# Etfrf1 (Electron transfer flavoprotein regulatory factor 1) in Mus musculus

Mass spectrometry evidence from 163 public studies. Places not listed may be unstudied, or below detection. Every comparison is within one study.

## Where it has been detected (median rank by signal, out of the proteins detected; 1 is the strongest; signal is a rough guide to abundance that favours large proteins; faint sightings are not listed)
* heart left ventricle	rank 900 of 4600 (4 studies, 600 to 3300)
* cardiomyocytes	rank 1000 of 5500 (3 studies, 920 to 1700)
* brown adipose tissue	rank 940 of 4300 (11 studies, middle half 660 to 1100)
* right ventricle	rank 1000 of 4900 (3 studies, 790 to 1100)
* heart	rank 1000 of 4000 (28 studies, middle half 710 to 1500)
* Y1 cells	rank 970 of 3400 (1 study)
* visceral adipose tissue	rank 1600 of 8700 (1 study)
* subcutaneous adipose tissue	rank 1600 of 8700 (1 study)
* left ventricle	rank 1200 of 4700 (6 studies, 810 to 1500)
* left atrium	rank 1400 of 5300 (2 studies, 790 to 1900)
* heart infarct border zone	rank 1000 of 2900 (1 study)
* hepatocytes	rank 1500 of 5300 (4 studies, 980 to 4000)
* soleus muscle	rank 1400 of 4500 (6 studies, 720 to 1900)
* right atrium	rank 1500 of 5500 (2 studies, 760 to 2300)
* kidney tubules	rank 1600 of 6100 (2 studies, 1500 to 1700)
* gonadal white adipocytes	rank 1900 of 7600 (1 study)
* skeletal muscle fibers	rank 960 of 1800 (1 study)
* adipose tissue	rank 1800 of 6500 (1 study)
* spinal cord stem cell cultures	rank 2100 of 7700 (1 study)
* primary hepatocytes	rank 1900 of 4900 (2 studies, 1700 to 2100)
* epididymal white adipose tissue	rank 2000 of 5500 (4 studies, 1400 to 2900)
* quadriceps muscle	rank 1800 of 4200 (2 studies, 1300 to 2300)
* tibialis anterior muscle	rank 1500 of 2800 (1 study)
* muscle-tendon junction	rank 1700 of 3400 (1 study)
* splenic red pulp macrophages	rank 2300 of 6400 (1 study)
* kidney	rank 2500 of 6600 (13 studies, middle half 2000 to 3300)
* liver	rank 2300 of 5500 (53 studies, middle half 1700 to 3100)
* C2C12 myotubes	rank 2400 of 5300 (2 studies, 2000 to 2700)
* gastrocnemius muscle	rank 2200 of 4700 (2 studies, 2200 to 2300)
* diaphragm	rank 2600 of 6100 (1 study)
* pancreas	rank 2900 of 7400 (2 studies)
* muscle	rank 2000 of 3500 (1 study)
* skeletal muscle	rank 2100 of 3800 (9 studies, middle half 1800 to 2200)
* brain endothelial cells	rank 3000 of 7200 (1 study)
* gastric epithelial cells	rank 2400 of 4400 (1 study)
* subcutaneous white adipose tissue	rank 2900 of 6100 (3 studies, 2900 to 3800)
* glomerulus	rank 3200 of 7400 (2 studies, 2500 to 3900)
* embryonic fibroblasts	rank 3600 of 8500 (2 studies, 2400 to 4800)
* pancreatic islets	rank 3800 of 8500 (2 studies, 2800 to 4800)
* sublingual gland	rank 2600 of 3900 (1 study)
* submandibular gland	rank 2700 of 3900 (1 study)
* brain	rank 4500 of 11000 (1 study)
* astrocytes	rank 3700 of 6800 (2 studies)
* hepatoma cells	rank 4200 of 8600 (1 study)
* lung	rank 3800 of 6600 (3 studies, 2900 to 4400)
* gonadal adipose tissue	rank 3800 of 6400 (1 study)
* colon epithelium (Mus musculus with Citrobacter rodentium)	rank 4000 of 6300 (1 study)
* microglia	rank 4500 of 7700 (2 studies, 3700 to 5300)
* hippocampus	rank 4500 of 6800 (1 study)
* testis	rank 5000 of 8600 (1 study)
* stomach	rank 4900 of 7700 (2 studies, 4100 to 5600)
* colon	rank 5200 of 8800 (1 study)

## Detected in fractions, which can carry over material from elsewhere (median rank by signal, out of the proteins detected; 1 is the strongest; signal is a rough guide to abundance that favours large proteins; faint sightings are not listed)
* heart, mitochondria	rank 300 of 1200 (3 studies, 290 to 340)
* brown adipose tissue, mitochondria	rank 410 of 1500 (1 study)
* brown adipocytes, mitochondria	rank 730 of 3200 (1 study)

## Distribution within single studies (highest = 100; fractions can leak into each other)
* right ventricle 100, left ventricle 83, left atrium 27, right atrium 21
* kidney 100, liver 82, brain 30
* heart 100, skeletal muscle 13, liver 12, kidney 12, down to large intestine 2

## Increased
* voluntary wheel running vs sedentary, male mice at ZT4 [biceps femoris muscle of young mice]: 1.7× (n=3)
* voluntary wheel running vs sedentary, female mice at ZT4 [biceps femoris muscle of young mice]: 1.6× (n=3)
* 4 weeks vs 1 week of age [brain of C57BL/6J mice]: 2.1× (n=9)
* 4 weeks vs 1 week of age [kidney of C57BL/6J mice]: 3.1× (n=10)
* NPLC0393 vs no NPLC0393, both with CCl4 [liver of male C57BL/6 mice]: 1.5× (n=3)
* IMT vs vehicle, both on a chow diet [liver tissue of adult male C57BL/6N mice on a chow diet]: 1.9× (n=3)
* IMT vs vehicle, both on a high-fat diet [liver tissue of adult male C57BL/6N mice on a high-fat diet]: 2.5× (n=3)
* IMT vs vehicle, both on a chow diet [ultrapure mitochondria isolated from liver of adult male C57BL/6N mice on a chow diet]: 1.8× (n=3)
* IMT vs vehicle, both on a high-fat diet [ultrapure mitochondria isolated from liver of adult male C57BL/6N mice on a high-fat diet]: 1.8× (n=3)
* 4 weeks vs 1 week of age [liver of C57BL/6J mice]: 1.7× (n=10)
* p62 T352A knock-in vs p62 wild type, both with hepatocyte Atg7 knockout [cytoplasmic fraction of livers from 3-month-old C57BL/6 mice]: 1.8×
* long-acting glucagon analogue vs vehicle, chow diet [liver of mice]: 1.7× (n=4)
* PolgA mtDNA mutator vs wild type, both sedentary [striatum of 30-week-old male mice]: 1.5× (n=4)
* cold (5 °C) vs thermoneutral (30 °C), 3 weeks [subcutaneous white adipose tissue of male C57BL/6J mice]: 4.4× (n=5)
* 5% protein vs 20% protein diet, both high-carbohydrate, wild type [white adipose tissue of mice]: 2.5× (n=4)

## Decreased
* diet-induced obesity (high-fat diet) vs normal chow control [brown adipose tissue of adult male C57BL/6J mice]: 1.9× (n=6)
* 8 weeks high-fat diet vs 8 weeks regular chow [epididymal visceral white adipose tissue of mice]: quantified only in chow 8 wk (n=5)
* 4 weeks high-fat diet then 4 weeks chow vs 8 weeks regular chow [epididymal visceral white adipose tissue of mice]: 7.6× (n=5)
* medium from Atg7 knockout adipocytes vs medium from wild type adipocytes, both on high-fat diet [medium conditioned for 24 h by gonadal white adipose tissue adipocytes from high-fat-diet-fed mice]: 1.9× (n=4)
* Bud23 knockout (Mck-Cre) vs Cre-negative littermate control [hearts of 26-day-old Bud23 fl/fl mice]: 1.6× (n=3)
* cardiac-specific Cox10 knockout vs wild type [heart of young mice]: 2.5× (n=5)
* Mterf4 knockout vs control [Percoll-purified mitochondria from hearts of mice]: 1.6× (n=4)
* Lrpprc knockout vs control [Percoll-purified mitochondria from hearts of mice]: 3× (n=3)
* Rbm20-R636Q homozygous (DCM) vs wild type, both given PBS [hearts of mice]: 1.5× (n=4)
* high-fat diet, L-NAME and chronic hypoxia vs standard chow diet [left ventricle of adult mice]: 1.7× (n=5)
* CCl4 vs olive oil control [liver of male C57BL/6 mice]: 1.6× (n=3)
* hepatocyte Tsc1 knockout vs wild type [livers of adult female mice after 24 h fasting]: 1.3× (n=4)
* hepatocyte Tsc1 knockout with RagA GTP vs wild type [livers of adult female mice after 24 h fasting]: 1.8× (n=4)
* hepatocyte-specific Atg7 knockout vs control [cytoplasmic fraction of livers from 3-month-old C57BL/6 mice]: 2.6×
* hepatocyte Atg7 knockout with p62 S351A vs control [cytoplasmic fraction of livers from 3-month-old C57BL/6 mice]: 2.1×
* cerulein-induced acute pancreatitis vs sham [pancreas of mice]: 1.7× (n=6)
* 24 h 2D culture of primary hepatocytes vs whole liver [primary hepatocytes isolated from liver of adult male C57BL/6NTac mice and 2D-cultured vs liver of adult male C57BL/6NTac mice]: 1.9× (n=8)
* Pkp2 conditional knockout vs control [right ventricle of mice]: 2.1× (n=5)
* high-fat diet, L-NAME and chronic hypoxia vs standard chow diet [right ventricle of adult mice]: 1.6× (n=4)

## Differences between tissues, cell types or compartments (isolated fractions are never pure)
* kidney vs brain [Mus musculus]: 3.3× higher (n=2)
* left atrium vs left ventricle [heart tissue of mice]: 3× lower (n=3)
* liver vs brain [Mus musculus]: 2.7× higher (n=2)
* right atrium vs right ventricle [heart tissue of mice]: 4.4× lower (n=3)